ACTR6 Actin-related protein 6 in Homo sapiens

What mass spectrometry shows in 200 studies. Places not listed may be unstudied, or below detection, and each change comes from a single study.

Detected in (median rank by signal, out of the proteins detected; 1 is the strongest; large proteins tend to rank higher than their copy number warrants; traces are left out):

- Flp-In T-REx 293 cells  no. 3200 of 8300 (1 study)
- SK-BR-3 cells  no. 2800 of 5600 (1 study)
- A549 cells (Homo sapiens with Influenza A virus)  no. 3500 of 8600 (3 studies, 3000 to 5300)
- Flp-In 293 cells  no. 3400 of 7700 (1 study)
- PEO1 cells  no. 3100 of 6300 (1 study)
- mammary epithelial and breast cancer cell lines  no. 2600 of 4300 (1 study)
- HMy2.C1R cells  no. 3600 of 7700 (1 study)
- Merkel cell carcinoma xenograft tumor (Homo sapiens with Mus musculus)  no. 4300 of 11000 (1 study)
- HT-29 cells  no. 4000 of 9100 (3 studies, 2100 to 5700)
- HEK293T cells  no. 3600 of 7100 (19 studies, middle half 3100 to 4400)
- LP-1 cells  no. 3900 of 8100 (1 study)
- T-REx-293 cells  no. 4100 of 8900 (1 study)
- T47D cells  no. 3200 of 5600 (3 studies, 3200 to 4600)
- OCI-Ly1 cells  no. 3900 of 7900 (1 study)
- QBI-293 cells  no. 3700 of 7000 (1 study)
- HEK293 Flp-In cells  no. 4100 of 8400 (1 study)
- MCF-7 cells  no. 3900 of 7600 (6 studies, 2400 to 5400)
- OV81.2 cells  no. 3800 of 7200 (1 study)
- EA.hy926 cells  no. 4000 of 7900 (2 studies, 3700 to 4300)
- MM.1S cells  no. 3800 of 7000 (3 studies, 960 to 5800)
- HT-1080 cells  no. 4300 of 8500 (2 studies, 3800 to 4700)
- Hs 578T cells  no. 3400 of 5500 (1 study)
- neural progenitor cells  no. 3500 of 5700 (1 study)
- D283 Med cells  no. 4600 of 9600 (1 study)
- TIG-3 cells  no. 3900 of 6700 (1 study)
- LS174T cells  no. 3700 of 6000 (1 study)
- melanoma cells  no. 4100 of 7400 (1 study)
- K562 cells  no. 4100 of 7500 (6 studies, 3100 to 5300)
- A375 cells  no. 4300 of 8000 (4 studies, 4200 to 5400)
- OPM-2 cells  no. 4300 of 8100 (1 study)
- neurons  no. 3600 of 5800 (1 study)
- double-positive cells  no. 3700 of 5800 (1 study)
- cultured breast cell line  no. 4000 of 6900 (1 study)
- embryoid bodies  no. 4800 of 9500 (1 study)
- NALM-6 cells  no. 4400 of 8100 (1 study)
- HAP1 cells  no. 4200 of 7200 (8 studies, middle half 4000 to 4500)
- HFFF-TERT fibroblasts (Homo sapiens with human cytomegalovirus)  no. 3700 of 5800 (1 study)
- DAOY cells  no. 4100 of 7000 (1 study)
- lymphoma cell lines  no. 4700 of 9100 (1 study)
- RKO cells  no. 4200 of 7300 (1 study)
- cervical squamous cell carcinoma cells  no. 4000 of 6300 (1 study)
- HEK293 cells  no. 4200 of 7200 (21 studies, middle half 3500 to 4500)
- HCT116 cells  no. 4600 of 8300 (7 studies, 3900 to 5600)
- Jurkat cells  no. 4400 of 7700 (5 studies, 3800 to 5800)
- iPSC-derived neural cells  no. 4600 of 8300 (1 study)
- Huh7 cells  no. 4500 of 7800 (6 studies, 2300 to 6500)
- telencephalic organoids  no. 4000 of 5900 (1 study)
- 1321N1 cells  no. 5400 of 11000 (1 study)
- MD55A3 cells  no. 4500 of 7700 (1 study)
- BT-549 cells  no. 4000 of 5900 (2 studies, 3300 to 4800)
- NCI-H660 cells  no. 5100 of 9500 (1 study)
- iPSC-derived neurons  no. 4700 of 8200 (2 studies, 4700 to 4800)
- SUM159PT cells  no. 3900 of 5600 (1 study)
- RC-K8 cells  no. 4600 of 7800 (1 study)
- Huh7 cells (Homo sapiens with SARS coronavirus)  no. 4200 of 6500 (1 study)
- MCF10A cells  no. 4200 of 6500 (2 studies, 3700 to 4800)
- SH-SY5Y cells  no. 4600 of 7500 (7 studies, 3700 to 6100)
- medulloblastoma  no. 4700 of 7700 (2 studies, 4500 to 4900)
- THP-1 cells  no. 4200 of 6000 (1 study)
- OV231 cells  no. 4600 of 7200 (1 study)
- Huh7 cells (Homo sapiens with MERS coronavirus)  no. 4500 of 6900 (1 study)
- trophectoderm-like cells  no. 5000 of 8600 (1 study)
- induced pluripotent stem cells  no. 5100 of 8800 (4 studies, 4100 to 5400)
- LNCaP cells  no. 5100 of 8800 (1 study)
- SW480 cells  no. 4900 of 8200 (4 studies, 1700 to 5800)
- 22Rv1 cells  no. 4700 of 7300 (1 study)
- DLD-1 cells  no. 5100 of 8900 (3 studies, 4300 to 5800)
- medulloblastoma tumor  no. 5000 of 8300 (1 study)
- A549 cells  no. 5200 of 9300 (3 studies, 5200 to 6100)
- MIA PaCa-2 cells  no. 5100 of 8600 (1 study)
- HepG2 cells  no. 4900 of 8200 (5 studies, 1500 to 5600)
- Hep3B2.1-7 cells  no. 4400 of 6600 (1 study)
- PANC-1 cells  no. 5000 of 8200 (2 studies, 4800 to 5100)
- MDA-MB-468 cells  no. 5000 of 8200 (2 studies, 3600 to 6300)
- SK-MEL-2 cells  no. 4500 of 6600 (1 study)
- CD4+ T cells  no. 4900 of 7700 (2 studies, 4400 to 5400)
- KBM-7 cells  no. 4800 of 7500 (1 study)
- MelJuSo cells  no. 4600 of 6700 (1 study)
- embryonic stem cells  no. 5300 of 8900 (3 studies, 4600 to 6300)
- BT-474 cells  no. 4900 of 7700 (2 studies, 3500 to 6400)
- JJN-3 cells  no. 5200 of 8400 (1 study)
- Ramos cells  no. 4600 of 6600 (1 study)
- LM2 cells  no. 4900 of 7400 (1 study)
- Ishikawa cells  no. 4700 of 6800 (1 study)
- 293T cells  no. 5000 of 7600 (1 study)
- placenta barrier model  no. 4800 of 7000 (1 study)
- PSN1 cells  no. 5400 of 8900 (1 study)
- T-ALL cells  no. 5000 of 7500 (1 study)
- PC-3 cells  no. 5300 of 8300 (2 studies, 5100 to 5500)
- MV4-11 cells  no. 5300 of 8400 (2 studies, 5100 to 5600)
- articular chondrocytes  no. 5000 of 7200 (1 study)
- prostate cancer organoids  no. 4900 of 7100 (1 study)
- 293T cells (Homo sapiens with Severe acute respiratory syndrome coronavirus 2)  no. 5100 of 7600 (1 study)
- MDA-MB-231 cells  no. 5200 of 7800 (6 studies, 3300 to 6600)
- mobilized peripheral blood CD34+ cells  no. 5400 of 8300 (1 study)
- OVCAR-3 cells  no. 5500 of 8700 (2 studies, 5000 to 6100)
- LS1034 cells  no. 5300 of 7900 (1 study)
- neural stem cells  no. 5500 of 8400 (2 studies, 4400 to 6500)
- leukemic stem/progenitor cells  no. 5300 of 7800 (1 study)
- prostate cancer cells  no. 5900 of 9600 (1 study)
- BE(2)-C cells  no. 5200 of 7400 (1 study)
- H441 cells  no. 5200 of 7600 (1 study)
- ARPE-19 cells  no. 5500 of 8300 (1 study)
- SW620 cells  no. 5400 of 7900 (1 study)
- NCI-H929 cells  no. 5600 of 8500 (1 study)
- TT cells  no. 5600 of 8100 (1 study)
- LS180 cells  no. 6500 of 11000 (1 study)
- iPSC-derived cardiomyocytes  no. 6600 of 11000 (1 study)
- KYSE-270 cells  no. 5700 of 8300 (1 study)
- foreskin fibroblasts  no. 5900 of 8800 (1 study)
- ovarian tumor  no. 6100 of 8900 (1 study)
- iPSC-derived dopaminergic neurons  no. 6100 of 8800 (1 study)
- SK-MEL-28 cells  no. 6900 of 11000 (1 study)

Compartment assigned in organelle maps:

- nucleus  NCI-H1975 cells, HEK293 cells, iNeurons

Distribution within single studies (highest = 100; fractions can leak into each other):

- HEK293T cells 100, Jurkat cells 68, SK-N-AS cells 45, CAL-33 cells 44
- HuH-1 cells 100, PLC/PRF/5 cells 68, SNU-387 cells 36, Huh7 cells 33, down to SNU-182 cells 14
- HuH-1 cells 100, PLC/PRF/5 cells 68, SNU-387 cells 36, Huh7 cells 33, down to PH5CH-LTm cells 6
- fractions of neural stem cells: nucleus 100, whole 17, cytosol 15

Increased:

- covalent PIN1 inhibitor CL41 vs DMSO — cultured human cells — 1.4x (n=2)
- covalent PIN1 inhibitor CL71 vs DMSO — cultured human cells — 1.3x (n=2)
- E326K GCase overexpression vs empty vector — human Flp-In T-REx HEK293 cells inducibly expressing V5-FLAG-tagged GCase or empty vector — 1.4x (n=2)
- chronic heat stress 39 °C for 1 day vs 37 °C, wild type — human HEK293T cells — 1.7x (n=3)
- MLN4924 vs DMSO in complete medium — human HEK293T cells — 1.8x (n=4)
- MG132 vs DMSO in cysteine-free medium — human HEK293T cells — 1.8x (n=4)
- narciclasine (24 h) vs DMSO — human HMC3 microglial cells — 1.7x (n=3)
- Torin2 (24 h) vs DMSO — human HMC3 microglial cells — 1.7x (n=3)
- iPSC 201B7 vs parental dermal fibroblasts — human induced pluripotent stem cells 201B7 vs human dermal fibroblasts HDF1388 in culture — 2x (n=3)
- day 7 of differentiation vs day 0 iPSCs — human Ff-I01 iPSCs differentiated into hepatocyte-like cells in 2D culture — 1.6x (n=3)
- chronic BRAF-inhibitor resistant vs parental, both DMSO-treated — human K029A melanoma cells — 1.8x (n=3)
- co-culture with neural progenitor cells vs spheroids alone — human MCF-7 breast cancer cells FACS-sorted from 3D spheroids — 1.7x (n=4)
- DON plus prostratin vs untreated — human U937 promonocytic cells — 1.4x (n=3)

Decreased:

- SARS-CoV-2 infection (24 h) vs uninfected — human A549-ACE2 cells — 1.3x (n=2)
- STM METTL3 inhibitor vs DMSO — cultured human cells — 1.3x (n=4)
- cysteine vs untreated — human cultured cells — 2x (n=3)
- FLAG-UPF3A overexpression vs wild type — human HEK293 cells — quantified only in wild type (n=4)
- BI03058451 (1 µM, 24 h) vs DMSO — human HEK293 cells — 1.3x (n=3)
- cycloheximide (100 µg/ml, 24 h) vs DMSO — human HEK293 cells — 1.3x (n=3)
- day 21 of neuronal differentiation vs undifferentiated iPSCs — human KOLF2.1J iPSCs differentiated into neurons in culture — 2x (n=5)
- day 21 of differentiation vs day 0 iPSCs — human Ff-I01 iPSCs differentiated into hepatocyte-like cells in 2D culture — 1.8x (n=3)
- LNCaP prostate cancer cells vs benign RWPE-1 cells, both in MEM — human LNCaP prostate cancer cells vs human RWPE-1 benign prostate epithelial cells — 1.6x (n=3)
- compound T (48 h) vs DMSO — human LNCaP cells — 1.9x (n=3)
- palbociclib (7 days) vs DMSO, in serum-containing medium — human MDA-MB-231 breast cancer cells — 1.6x (n=2)
- palbociclib (7 days) vs DMSO, serum-free medium for the last 24 h — human MDA-MB-231 breast cancer cells — 1.6x (n=3)
- 10 µM TBBPA vs DMSO (8 days) — in vitro differentiated human SGBS adipocytes — 1.8x (n=4)
- differentiation for 10 days vs undifferentiated, wild type — human SH-SY5Y neuroblastoma cells — 1.7x (n=3)
- MZ1-resistant vs parental — human SUM159 breast cancer cells — 2x (n=4)
- PMA-differentiated M0 macrophages vs undifferentiated THP-1 monocytes — PMA-differentiated human THP-1 macrophages vs human THP-1 cells — 1.8x (n=3)
- temozolomide for 6 days vs untreated — human U251 glioblastoma cells under continuous temozolomide treatment — 1.6x (n=5)
- reconditioning with whole blood vs decellularized — tissue-engineered human veins — 1.6x (n=15)

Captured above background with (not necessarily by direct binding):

- BirA*-GR pull-down vs BirA* alone, both with dexamethasone — BioID streptavidin pull-downs of BirA*-GR from human Flp-In T-REx 293 cells vs streptavidin pull-downs of BirA* control from human Flp-In T-REx 293 cells — quantified only in GR Dex (n=2)
- H1.2 pull-down vs empty beads — Strep-Tactin pull-downs from human HEK293T cell lysate — quantified only in H1.2 (n=3)
- nucleosome pull-down vs empty beads — streptavidin-bead pull-downs from human HEK293T cell lysate — quantified only in nucleosome (n=3)
- chromatosome (unmodified H1.2) pull-down vs empty beads — streptavidin-bead pull-downs from human HEK293T cell lysate — quantified only in chromatosome unmodified (n=3)
- VPS72 antibody IP vs GFP antibody IP — native mononucleosome chromatin immunoprecipitates from human HEK293T cells — quantified only in VPS72 IP (n=2)

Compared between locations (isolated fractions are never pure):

- nucleus vs cytosol, resting cells — Homo sapiens CD4+ T cells — 3x higher (n=3)
- nuclear fraction vs cytoplasmic fraction — Homo sapiens HEK293F cells — 4.3x higher (n=4)
- nucleus vs whole cell input — human neural stem cells — 5.3x higher (n=4)
- nucleus vs cytosol — human neural stem cells — 6.5x higher (n=4)

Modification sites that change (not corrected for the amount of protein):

- K260 acetylation (Q9GZN1): MS-275 (3 µM, 6 h) vs untreated — human HAP1 cells — 1.3x lower (n=3)